Apolipoprotein A-IV (EGK_06926), Macaca mulatta

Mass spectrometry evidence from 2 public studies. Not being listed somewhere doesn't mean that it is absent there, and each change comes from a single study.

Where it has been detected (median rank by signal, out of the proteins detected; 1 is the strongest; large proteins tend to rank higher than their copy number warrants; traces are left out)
  femoral vein — no. 830 of 3300 (1 study)
  carotid artery — no. 980 of 4500 (1 study)
  uterus — no. 1200 of 4800 (1 study)
  facial skin — no. 1300 of 3400 (1 study)
  ileocecum — no. 1700 of 5300 (1 study)
  kidney — no. 2000 of 5900 (1 study)
  thyroid gland — no. 2000 of 5000 (1 study)
  stomach — no. 2300 of 6600 (1 study)
  skin of back — no. 2100 of 5300 (1 study)
  cecum — no. 2500 of 6500 (1 study)
  heart — no. 1800 of 3300 (1 study)
  lung — no. 2800 of 6200 (1 study)
  thymus — no. 3100 of 6800 (1 study)
  pituitary gland — no. 3900 of 7200 (1 study)
  spleen — no. 4400 of 6400 (1 study)

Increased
  aqueous humor of rhesus macaques with porcine corneal xenografts | rejection ongoing vs surviving non-rejected graft | 5.2x (n=5)
  aqueous humor of rhesus macaques with porcine corneal xenografts | graft rejection vs surviving non-rejected graft | 3.6x (n=5)